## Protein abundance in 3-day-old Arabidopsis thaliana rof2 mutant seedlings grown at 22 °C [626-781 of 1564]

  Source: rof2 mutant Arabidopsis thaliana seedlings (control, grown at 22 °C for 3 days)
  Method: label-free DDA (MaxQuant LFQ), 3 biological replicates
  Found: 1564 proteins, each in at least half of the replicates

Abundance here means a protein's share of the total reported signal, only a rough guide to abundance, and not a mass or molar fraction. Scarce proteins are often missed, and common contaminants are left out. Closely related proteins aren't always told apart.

| rank | gene name | accession | name | amount (%) |
| --- | --- | --- | --- | --- |
| 626 | PAC1 | O81148 | Proteasome subunit alpha type-4-A | 0.025 |
| 627 | VIPP1 | O80796 | Membrane-associated protein VIPP1, chloroplastic | 0.025 |
| 628 | At5g13450 | Q96251 | ATP synthase subunit O, mitochondrial | 0.025 |
| 629 | APS1 | P55228 | Glucose-1-phosphate adenylyltransferase small subunit, chloroplastic | 0.025 |
| 630 | ATP4 | Q04613 | ATP synthase protein MI25 | 0.025 |
| 631 | GLYR1 | Q9LSV0 | Glyoxylate/succinic semialdehyde reductase 1 | 0.025 |
| 632 | TIF3F1 | O04202 | Eukaryotic translation initiation factor 3 subunit F | 0.025 |
| 633 | CLPC2 | Q9SXJ7 | Chaperone protein ClpC2, chloroplastic | 0.025 |
| 634 | EMB1027 | O23247 | Arginine--tRNA ligase, chloroplastic/mitochondrial | 0.025 |
| 635 | METK3 | Q9SJL8 | S-adenosylmethionine synthase 3 | 0.025 |
| 636 | RPS16-1 | O65686 | Small ribosomal subunit protein bS16cy | 0.025 |
| 637 | RABA1C/RABA1F | Q9FK68 | Ras-related protein RABA1c | 0.025 |
| 638 | SPDSYN1 | Q9ZUB3 | Spermidine synthase 1 | 0.025 |
| 639 | RPN3A | Q9LNU4 | 26S proteasome non-ATPase regulatory subunit 3 homolog A | 0.024 |
| 640 | DHS2 | Q00218 | Phospho-2-dehydro-3-deoxyheptonate aldolase 2, chloroplastic | 0.024 |
| 641 | PHB1 | O49460 | Prohibitin-1, mitochondrial | 0.024 |
| 642 | RPN2 | Q93Z16 | Dolichyl-diphosphooligosaccharide--protein glycosyltransferase subunit 2 | 0.024 |
| 643 | RPL29 | Q9FJP3 | Large ribosomal subunit protein uL29c | 0.024 |
| 644 | RABH1B/RABH1E | O80501 | Ras-related protein RABH1b | 0.024 |
| 645 | GAPCP1 | Q9SAJ6 | Glyceraldehyde-3-phosphate dehydrogenase GAPCP1, chloroplastic | 0.024 |
| 646 | PSAH1/PSAH2 | Q9SUI7 | Photosystem I reaction center subunit VI-1, chloroplastic | 0.024 |
| 647 | RPL17 | Q9M385 | Large ribosomal subunit protein bL17c | 0.024 |
| 648 | rps15 | P56805 | Small ribosomal subunit protein uS15c | 0.024 |
| 649 | ISPH | Q94B35 | 4-hydroxy-3-methylbut-2-enyl diphosphate reductase, chloroplastic | 0.024 |
| 650 | HCF244 | O65502 | Protein HIGH CHLOROPHYLL FLUORESCENCE PHENOTYPE 244, chloroplastic | 0.024 |
| 651 | At5g47190 | Q8RXX5 | Large ribosomal subunit protein bL19cy | 0.024 |
| 652 | THRRS | O04630 | Threonine--tRNA ligase, mitochondrial 1 | 0.024 |
| 653 | ATX1 | Q94BT9 | Copper transport protein ATX1 | 0.024 |
| 654 | AOR | Q9ZUC1 | NADPH-dependent alkenal/one oxidoreductase, chloroplastic | 0.024 |
| 655 | CBSX3 | Q9LEV3 | CBS domain-containing protein CBSX3, mitochondrial | 0.023 |
| 656 | PPOX1 | P55826 | Protoporphyrinogen oxidase 1, chloroplastic | 0.023 |
| 657 | TUBB4 | P24636 | Tubulin beta-4 chain | 0.023 |
| 658 | FLA7 | Q9SJ81 | Fasciclin-like arabinogalactan protein 7 | 0.023 |
| 659 | RPL31 | Q9FWS4 | Large ribosomal subunit protein bL31c | 0.023 |
| 660 | PAA2 | O81147 | Proteasome subunit alpha type-6-B | 0.023 |
| 661 | At2g33210 | Q8L7B5 | Chaperonin CPN60-like 1, mitochondrial | 0.023 |
| 662 | PDX13 | Q8L940 | Pyridoxal 5'-phosphate synthase subunit PDX1.3 | 0.023 |
| 663 | APXS | Q42592 | L-ascorbate peroxidase S, chloroplastic/mitochondrial | 0.023 |
| 664 | RPL7AA | P49692 | Large ribosomal subunit protein eL8z | 0.023 |
| 665 | EMB1467 | Q9FGI6 | NADH dehydrogenase [ubiquinone] iron-sulfur protein 1, mitochondrial | 0.023 |
| 666 | At3g20370 | Q9LTQ5 | AT3g20370/MQC12_13 | 0.023 |
| 667 | At1g54780 | Q9ZVL6 | UPF0603 protein At1g54780, chloroplastic | 0.023 |
| 668 | VTE3 | Q9LY74 | 2-methyl-6-phytyl-1,4-hydroquinone methyltransferase, chloroplastic | 0.023 |
| 669 | rps11 | P56802 | Small ribosomal subunit protein uS11c | 0.023 |
| 670 | PER57 | Q43729 | Peroxidase 57 | 0.023 |
| 671 | NSP2 | O49326 | Thiohydroximate-O-sulfate sulfur/sulfate-lyase (nitrile-forming) NSP2 | 0.023 |
| 672 | GPX6 | O48646 | Probable phospholipid hydroperoxide glutathione peroxidase 6, mitochondrial | 0.023 |
| 673 | At2g35410 | O82299 | Putative chloroplast RNA binding protein | 0.022 |
| 674 | CLPP4 | Q94B60 | ATP-dependent Clp protease proteolytic subunit 4, chloroplastic | 0.022 |
| 675 | ASN1 | P49078 | Asparagine synthetase [glutamine-hydrolyzing] 1 | 0.022 |
| 676 | VHA-D | Q9XGM1 | V-type proton ATPase subunit D | 0.022 |
| 677 | NIT3 | P46010 | Nitrilase 3 | 0.022 |
| 678 | FQR1 | Q9LSQ5 | NAD(P)H dehydrogenase (quinone) FQR1 | 0.022 |
| 679 | KETCH1 | Q93VS8 | ARM repeat superfamily protein | 0.022 |
| 680 | DRT112 | P42699 | Plastocyanin major isoform, chloroplastic | 0.022 |
| 681 | F8J2_160 | Q9LF93 | Pyruvate kinase | 0.022 |
| 682 | PSRP5 | Q9LER7 | Large ribosomal subunit protein cL37 | 0.022 |
| 683 | RANBP1A | Q9LMK7 | Ran-binding protein 1 homolog a | 0.022 |
| 684 | EMB2799 | Q8VZB1 | NAD(P)-binding Rossmann-fold superfamily protein | 0.022 |
| 685 | CLPR4 | Q8LB10 | ATP-dependent Clp protease proteolytic subunit-related protein 4, chloroplastic | 0.022 |
| 686 | PSAT1 | Q96255 | Phosphoserine aminotransferase 1, chloroplastic | 0.022 |
| 687 | NTR2 | Q39242 | Thioredoxin reductase 2 | 0.022 |
| 688 | RGGB | O23593 | RGG repeats nuclear RNA binding protein B | 0.022 |
| 689 | PKP2 | Q9FLW9 | Plastidial pyruvate kinase 2 | 0.022 |
| 690 | At1g29670 | Q9C7N4 | GDSL esterase/lipase At1g29670 | 0.022 |
| 691 | SSU1 | Q9ZW85 | 3-isopropylmalate dehydratase small subunit 1 | 0.022 |
| 692 | HOL1 | Q0WP12 | Thiocyanate methyltransferase 1 | 0.021 |
| 693 | At1g70730 | Q9SGC1 | Probable phosphoglucomutase, cytoplasmic 2 | 0.021 |
| 694 | MTG13.11 | A8MS48 | Low-density receptor-like protein | 0.021 |
| 695 | HSP90-6 | F4JFN3 | Heat shock protein 90-6, mitochondrial | 0.021 |
| 696 | PYD1 | Q9LVI9 | Dihydropyrimidine dehydrogenase (NADP(+)), chloroplastic | 0.021 |
| 697 | CRT2 | Q38858 | Calreticulin-2 | 0.021 |
| 698 | ACO1 | Q42560 | Aconitate hydratase 1 | 0.021 |
| 699 | PSB33 | Q9C9I7 | Rieske (2Fe-2S) domain-containing protein | 0.021 |
| 700 | At1g16350 | Q9SA34 | Inosine-5'-monophosphate dehydrogenase 2 | 0.021 |
| 701 | At3g11710 | Q9ZPI1 | Lysine--tRNA ligase, cytoplasmic | 0.021 |
| 702 | CYTC-1 | O23138 | Cytochrome c-1 | 0.021 |
| 703 | AGT1 | Q56YA5 | Serine--glyoxylate aminotransferase | 0.021 |
| 704 | RPN2A | O48844 | 26S proteasome non-ATPase regulatory subunit 1 homolog A | 0.021 |
| 705 | CCT4 | Q9LV21 | T-complex protein 1 subunit delta | 0.021 |
| 706 | NAA15 | Q8VZM1 | N-terminal acetyltransferase A complex auxiliary subunit NAA15 | 0.021 |
| 707 | RAF1.1 | Q9LKR8 | Rubisco accumulation factor 1.1, chloroplastic | 0.021 |
| 708 | ATOZI1 | Q38842 | AT0ZI1 protein | 0.021 |
| 709 | RFNR1 | Q9M0V6 | Ferredoxin--NADP reductase, root isozyme 1, chloroplastic | 0.021 |
| 710 | EIF2 | O64490 | protein-synthesizing GTPase | 0.021 |
| 711 | RPL38A | O22860 | Large ribosomal subunit protein eL38z/eL38y | 0.02 |
| 712 | OEP162 | Q0WMZ5 | Outer envelope pore protein 16-2, chloroplastic | 0.02 |
| 713 | GRF8 | P48348 | 14-3-3-like protein G-BOX factor 14 kappa | 0.02 |
| 714 | SDH | Q9FJ95 | Sorbitol dehydrogenase | 0.02 |
| 715 | CYOP | Q949P2 | Probable cytosolic oligopeptidase A | 0.02 |
| 716 | ASNAP2 | Q9SPE6 | Alpha-soluble NSF attachment protein 2 | 0.02 |
| 717 | JAL22 | O80950 | Jacalin-related lectin 22 | 0.02 |
| 718 | SAR1B/SAR1A | Q01474 | Small COPII coat GTPase SAR1B | 0.02 |
| 719 | RPN6 | Q9LP45 | 26S proteasome non-ATPase regulatory subunit 11 homolog | 0.02 |
| 720 | PGMP | Q9SCY0 | Phosphoglucomutase, chloroplastic | 0.02 |
| 721 | SDH5 | Q9SX77 | Succinate dehydrogenase subunit 5, mitochondrial | 0.02 |
| 722 | PSAE2 | Q9S714 | Photosystem I reaction center subunit IV B, chloroplastic | 0.02 |
| 723 | At5g19860 | Q7XA63 | At5g19860 | 0.02 |
| 724 | CCT2 | Q940P8 | T-complex protein 1 subunit beta | 0.02 |
| 725 | RPN10 | P55034 | 26S proteasome non-ATPase regulatory subunit 4 homolog | 0.02 |
| 726 | FDH | Q570B4 | 3-ketoacyl-CoA synthase 10 | 0.02 |
| 727 | SBP1 | O23264 | Selenium-binding protein 1 | 0.02 |
| 728 | GDPDL4 | Q9FJ62 | Glycerophosphodiester phosphodiesterase GDPDL4 | 0.02 |
| 729 | ACX2 | O65201 | Acyl-coenzyme A oxidase 2, peroxisomal | 0.02 |
| 730 | F24K9.7 | Q9SSJ0 | Eukaryotic translation initiation factor 3 subunit G | 0.02 |
| 731 | PDH-E1 ALPHA | O24457 | Pyruvate dehydrogenase E1 component subunit alpha-3, chloroplastic | 0.019 |
| 732 | THF1 | Q9SKT0 | Protein THYLAKOID FORMATION 1, chloroplastic | 0.019 |
| 733 | At5g13980 | Q8LPJ3 | Probable alpha-mannosidase At5g13980 | 0.019 |
| 734 | RPN12A | Q9SGW3 | 26S proteasome non-ATPase regulatory subunit 8 homolog A | 0.019 |
| 735 | BXL4 | Q9FLG1 | Beta-D-xylosidase 4 | 0.019 |
| 736 | ATS1 | Q43307 | Glycerol-3-phosphate acyltransferase, chloroplastic | 0.019 |
| 737 | NADP-ME1 | O82191 | NADP-dependent malic enzyme 1 | 0.019 |
| 738 | IMDH3/IMDH1 | Q9SA14 | 3-isopropylmalate dehydrogenase 3, chloroplastic | 0.019 |
| 739 | PYRE-F | Q42586 | Uridine 5'-monophosphate synthase | 0.019 |
| 740 | CLPB3 | Q9LF37 | Chaperone protein ClpB3, chloroplastic | 0.019 |
| 741 | PGLP1B/PGLP1A | P0DKC4 | Phosphoglycolate phosphatase 1B, chloroplastic | 0.019 |
| 742 | At5g27470 | Q39230 | Serine--tRNA ligase, cytoplasmic | 0.019 |
| 743 | RABD2C/RABD2B | Q9SEH3 | Ras-related protein RABD2c | 0.019 |
| 744 | PSB27-1 | Q9LR64 | Photosystem II repair protein PSB27-H1, chloroplastic | 0.019 |
| 745 | ATUSP | Q9M328 | AT3g53990 | 0.019 |
| 746 | TGG1 | P37702 | Myrosinase 1 | 0.019 |
| 747 | At1g16080 | C0Z2K9 | AT1G16080 protein | 0.019 |
| 748 | SAM2 | P17562 | S-adenosylmethionine synthase 2 | 0.019 |
| 749 | At2g27730 | Q9ZUX4 | Uncharacterized protein At2g27730, mitochondrial | 0.019 |
| 750 | TPT | Q9ZSR7 | Triose phosphate/phosphate translocator TPT, chloroplastic | 0.019 |
| 751 | PGIC | P34795 | Glucose-6-phosphate isomerase, cytosolic | 0.018 |
| 752 | GLYR2 | F4I907 | Glyoxylate/succinic semialdehyde reductase 2, chloroplastic | 0.018 |
| 753 | UXS3 | Q9FIE8 | UDP-glucuronic acid decarboxylase 3 | 0.018 |
| 754 | At2g44640 | O80503 | Expressed protein | 0.018 |
| 755 | KCR1 | Q8L9C4 | Very-long-chain 3-oxoacyl-CoA reductase 1 | 0.018 |
| 756 | PRF1 | Q42449 | Profilin-1 | 0.018 |
| 757 | At5g47030 | Q96252 | ATP synthase subunit delta', mitochondrial | 0.018 |
| 758 | EIF(ISO)4G1 | Q93ZT6 | Eukaryotic translation initiation factor isoform 4G-1 | 0.018 |
| 759 | RPN5A | Q9FIB6 | 26S proteasome non-ATPase regulatory subunit 12 homolog A | 0.018 |
| 760 | At3g24170 | P48641 | Glutathione reductase, cytosolic | 0.018 |
| 761 | At3g15980 | Q8L828 | Coatomer subunit beta'-3 | 0.018 |
| 762 | CYC1-2 | Q9FKS5 | Cytochrome c1 2, heme protein, mitochondrial | 0.018 |
| 763 | MET1 | Q94BS2 | Protein MET1, chloroplastic | 0.018 |
| 764 | TIF3E1 | Q9C5Z3 | Eukaryotic translation initiation factor 3 subunit E | 0.018 |
| 765 | TIF3I1 | Q38884 | Eukaryotic translation initiation factor 3 subunit I | 0.018 |
| 766 | At1g04420 | Q8VZ23 | NAD(P)-linked oxidoreductase superfamily protein | 0.018 |
| 767 | At1g56190 | P50318 | Phosphoglycerate kinase 2, chloroplastic | 0.018 |
| 768 | IMPA2 | F4JL11 | Importin subunit alpha-2 | 0.017 |
| 769 | LACS6 | Q8LPS1 | Long chain acyl-CoA synthetase 6, peroxisomal | 0.017 |
| 770 | At4g10320 | F4JLM5 | Isoleucine--tRNA ligase, cytoplasmic | 0.017 |
| 771 | GRF4 | P46077 | 14-3-3-like protein GF14 phi | 0.017 |
| 772 | FMT | F4J5S1 | Clustered mitochondria protein | 0.017 |
| 773 | FLU | Q940U6 | Protein FLUORESCENT IN BLUE LIGHT, chloroplastic | 0.017 |
| 774 | PHS1 | Q9LIB2 | Alpha-glucan phosphorylase 1 | 0.017 |
| 775 | ENO1 | Q9C9C4 | Enolase 1, chloroplastic | 0.017 |
| 776 | At1g67280 | Q8W593 | Probable lactoylglutathione lyase, chloroplastic | 0.017 |
| 777 | CYS1 | Q945Q1 | Cysteine proteinase inhibitor 1 | 0.017 |
| 778 | ALDH5F1 | Q9SAK4 | Succinate-semialdehyde dehydrogenase, mitochondrial | 0.017 |
| 779 | CLPP6 | Q9SAA2 | ATP-dependent Clp protease proteolytic subunit 6, chloroplastic | 0.017 |
| 780 | RPP1A | Q8LCW9 | Large ribosomal subunit protein P1w | 0.017 |
| 781 | FFC | P37107 | Signal recognition particle subunit SRP54, chloroplastic | 0.017 |